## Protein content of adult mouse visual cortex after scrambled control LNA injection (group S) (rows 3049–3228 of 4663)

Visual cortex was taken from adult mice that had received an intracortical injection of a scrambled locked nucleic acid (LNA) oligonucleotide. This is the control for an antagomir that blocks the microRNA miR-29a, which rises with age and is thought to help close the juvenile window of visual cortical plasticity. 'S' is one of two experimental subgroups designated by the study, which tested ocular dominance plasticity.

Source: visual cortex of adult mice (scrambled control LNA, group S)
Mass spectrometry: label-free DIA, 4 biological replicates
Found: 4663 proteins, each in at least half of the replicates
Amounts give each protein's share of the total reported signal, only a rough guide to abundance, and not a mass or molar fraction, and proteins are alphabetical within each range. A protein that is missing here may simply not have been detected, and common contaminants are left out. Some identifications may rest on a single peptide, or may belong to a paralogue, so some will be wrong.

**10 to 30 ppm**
Acetyl-CoA carboxylase 1 (Acaca); Malonate--CoA ligase ACSF3, mitochondrial (Acsf3); Adhesion G protein-coupled receptor B2 (Adgrb2); Allograft inflammatory factor 1 (Aif1); Apoptosis-inducing factor 3 (Aifm3); APC membrane recruitment protein 2 (Amer2); Ankyrin-1 (Ank1); AP-3 complex subunit sigma-1 (Ap3s1); Methylthioribulose-1-phosphate dehydratase (Apip); MICOS complex subunit Mic27 (Apool); ADP-ribosylation factor-like protein 6 (Arl6); Damage-control phosphatase ARMT1 (Armt1).
cAMP-regulated phosphoprotein 21 (Arpp21); Autophagy protein 5 (Atg5); Endoplasmic reticulum transmembrane helix translocase (Atp13a1); BRISC and BRCA1-A complex member 2 (Babam2); 2-oxoisovalerate dehydrogenase subunit beta, mitochondrial (Bckdhb); Bcl-2-like protein 2 (Bcl2l2); Breakpoint cluster region protein (Bcr); CD44 antigen (Cd44); CDC42 small effector protein 2 (Cdc42se2); CUGBP Elav-like family member 4 (Celf4); Cilia- and flagella-associated protein 418 (Cfap418); Craniofacial development protein 1 (Cfdp1).
Charged multivesicular body protein 2a (Chmp2a); Charged multivesicular body protein 2b (Chmp2b); Chromatin target of PRMT1 protein (Chtop); H(+)/Cl(-) exchange transporter 4 (Clcn4); Claudin-12 (Cldn12); Clustered mitochondria protein homolog (Cluh); Carboxymethylenebutenolidase homolog (Cmbl); CKLF-like MARVEL transmembrane domain-containing protein 5 (Cmtm5); CCR4-NOT transcription complex subunit 3 (Cnot3); Complexin-3 (Cplx3); Carnitine O-palmitoyltransferase 2, mitochondrial (Cpt2); Cartilage acidic protein 1 (Crtac1).
Cleavage stimulation factor subunit 2 (Cstf2); Copper homeostasis protein cutC homolog (Cutc); Cytoglobin (Cygb); ATP synthase subunit s, mitochondrial (Dmac2l); Dystrophin (Dmd); Double C2-like domain-containing protein alpha (Doc2a); Dr1-associated corepressor (Drap1); Proteasome adapter and scaffold protein ECM29 (Ecpas); Ephrin-B2 (Efnb2); Eukaryotic translation initiation factor 3 subunit H (Eif3h); ER membrane protein complex subunit 4 (Emc4); Endoplasmic reticulum membrane protein complex subunit 7 (Emc7).
Echinoderm microtubule-associated protein-like 4 (Eml4); Ephrin type-B receptor 2 (Ephb2); Formin-binding protein 1-like (Fnbp1l); Protein farnesyltransferase/geranylgeranyltransferase type-1 subunit alpha (Fnta); Non-lysosomal glucosylceramidase (Gba2); Glycerophosphodiester phosphodiesterase 1 (Gde1); Golgi to ER traffic protein 4 homolog (Get4); Glutamine--fructose-6-phosphate aminotransferase [isomerizing] 1 (Gfpt1); GDP-L-fucose synthase (Gfus); Glycine dehydrogenase (decarboxylating), mitochondrial (Gldc); Ganglioside GM2 activator (Gm2a); Guanine nucleotide-binding protein G(I)/G(S)/G(O) subunit gamma-5 (Gng5).
Guanylate cyclase soluble subunit alpha-1 (Gucy1a1); Histone deacetylase 11 (Hdac11); E3 ubiquitin-protein ligase HECW2 (Hecw2); Beta-hexosaminidase subunit alpha (Hexa); Heterogeneous nuclear ribonucleoprotein U-like protein 1 (Hnrnpul1); Huntingtin-interacting protein K (Hypk); Iron-sulfur cluster assembly factor IBA57, mitochondrial (Iba57); Immunoglobulin-binding protein 1 (Igbp1); Ig gamma-1 chain C region secreted form (Ighg1); Phosphatidylinositol 4,5-bisphosphate 5-phosphatase A (Inpp5j); Integrator complex subunit 3 (Ints3); Importin-4 (Ipo4).
Immunity-related GTPase family M protein 1 (Irgm1); Potassium voltage-gated channel subfamily A member 3 (Kcna3); Kv channel-interacting protein 4 (Kcnip4); Kinectin (Ktn1); Endoribonuclease LACTB2 (Lactb2); Ragulator complex protein LAMTOR1 (Lamtor1); LETM1 domain-containing protein 1 (Letmd1); Leucine-rich repeat LGI family member 2 (Lgi2); Protein lin-7 homolog B (Lin7b); Leucine-rich repeat-containing protein 40 (Lrrc40); Protein LSM12 (Lsm12); Putative RNA-binding protein Luc7-like 2 (Luc7l2).
Luc7-like protein 3 (Luc7l3); Lymphocyte antigen 6E (Ly6e); LYR motif-containing protein 4 (Lyrm4); Leucine zipper putative tumor suppressor 3 (Lzts3); Ensconsin (Map7); Mapk-regulated corepressor-interacting protein 1 (Mcrip1); Malignant T-cell-amplified sequence 1 (Mcts1); Myocyte-specific enhancer factor 2C (Mef2c); Calcium uptake protein 1, mitochondrial (Micu1); Corrinoid adenosyltransferase MMAB (Mmab); Large ribosomal subunit protein uL15m (Mrpl15); Large ribosomal subunit protein uL22m (Mrpl22).
Large ribosomal subunit protein mL49 (Mrpl49); Small ribosomal subunit protein uS15m (Mrps15); Small ribosomal subunit protein uS17m (Mrps17); Small ribosomal subunit protein uS2m (Mrps2); Myocardin-related transcription factor B (Mrtfb); Methionine-R-sulfoxide reductase B2, mitochondrial (Msrb2); Myotubularin-related protein 9 (Mtmr9); N-acylneuraminate-9-phosphatase (Nanp); Complex I intermediate-associated protein 30, mitochondrial (Ndufaf1); NADH dehydrogenase [ubiquinone] 1 alpha subcomplex assembly factor 4 (Ndufaf4); N-terminal EF-hand calcium-binding protein 2 (Necab2); Nestin (Nes).
H/ACA ribonucleoprotein complex subunit 2 (Nhp2); NmrA-like family domain-containing protein 1 (Nmral1); Glycylpeptide N-tetradecanoyltransferase 2 (Nmt2); NMDA receptor synaptonuclear signaling and neuronal migration factor (Nsmf); N-terminal Xaa-Pro-Lys N-methyltransferase 1 (Ntmt1); Netrin-G2 (Ntng2); ADP-ribose pyrophosphatase, mitochondrial (Nudt9); Nuclear pore complex protein Nup88 (Nup88); Prenylcysteine oxidase 1-like (Pcyox1l); 3',5'-cyclic-AMP phosphodiesterase 4C (Pde4c); Phosphatidylinositol 3-kinase catalytic subunit type 3 (Pik3c3); 5'-3' exonuclease PLD4 (Pld4).
Perilipin-3 (Plin3); Probable thioesterase PNKD (Pnkd); Protein phosphatase 1B (Ppm1b); Protein phosphatase 1 regulatory subunit 21 (Ppp1r21); Prickle-like protein 2 (Prickle2); Proteasome subunit beta type-8 (Psmb8); Tyrosine-protein phosphatase non-receptor type 9 (Ptpn9); Ras-related protein Rab-15 (Rab15); Ras-related protein Rab-27B (Rab27b); Ral GTPase-activating protein subunit beta (Ralgapb); Ras-related protein Rap-2c (Rap2c); Ras-specific guanine nucleotide-releasing factor 1 (Rasgrf1).
Oligoribonuclease, mitochondrial (Rexo2); RILP-like protein 1 (Rilpl1); RAB7A-interacting MON1-CCZ1 complex subunit 1 (Rimoc1); Regulator of microtubule dynamics protein 1 (Rmdn1); Large ribosomal subunit protein eL43 (Rpl37a); Ras suppressor protein 1 (Rsu1); SR-related and CTD-associated factor 8 (Scaf8); Sodium channel regulatory subunit beta-4 (Scn4b); Scrapie-responsive protein 1 (Scrg1); Stromal cell-derived factor 2-like protein 1 (Sdf2l1); Protein transport protein Sec61 subunit alpha isoform 2 (Sec61a2); Semaphorin-7A (Sema7a).
Serine protease inhibitor A3M (Serpina3m); SEC14 domain and spectrin repeat-containing protein 1 (Sestd1); Actin-histidine N-methyltransferase (Setd3); Shiftless antiviral inhibitor of ribosomal frameshifting protein homolog (Shfl); Serine hydroxymethyltransferase, cytosolic (Shmt1); SWI/SNF-related matrix-associated actin-dependent regulator of chromatin subfamily D member 1 (Smarcd1); Sperm-associated antigen 17 (Spag17); SPRY domain-containing protein 7 (Spryd7); Translocon-associated protein subunit gamma (Ssr3); Signal transducer and activator of transcription 1 (Stat1); FACT complex subunit SPT16 (Supt16h); Synaptonemal complex protein 3 (Sycp3).
Synaptophysin-like protein 1 (Sypl1); Transcription elongation factor A protein 1 (Tcea1); Tudor and KH domain-containing protein (Tdrkh); Fructose-2,6-bisphosphatase TIGAR (Tigar); Tight junction protein 2 (Tjp2); Transmembrane emp24 domain-containing protein 4 (Tmed4); Dolichyl-diphosphooligosaccharide--protein glycosyltransferase subunit TMEM258 (Tmem258); Traf2 and NCK-interacting protein kinase (Tnik); Trafficking protein particle complex subunit 9 (Trappc9); Tetratricopeptide repeat protein 23 (Ttc23); Tetratricopeptide repeat protein 9B (Ttc9b); Ubiquitin-like domain-containing CTD phosphatase 1 (Ublcp1).
Ubiquitin-related modifier 1 (Urm1); Vacuolar protein sorting-associated protein 18 homolog (Vps18); Vacuolar protein-sorting-associated protein 25 (Vps25); WD repeat domain phosphoinositide-interacting protein 3 (Wdr45b); WAS/WASL-interacting protein family member 2 (Wipf2); Serine/threonine-protein kinase WNK1 (Wnk1); Y-box-binding protein 1 (Ybx1); Protein YIF1B (Yif1b); Protein zer-1 homolog (Zer1); Zinc-regulated GTPase metalloprotein activator 1 (Zng1); Protein ZNRD2 (Znrd2); Zinc finger ZZ-type and EF-hand domain-containing protein 1 (Zzef1).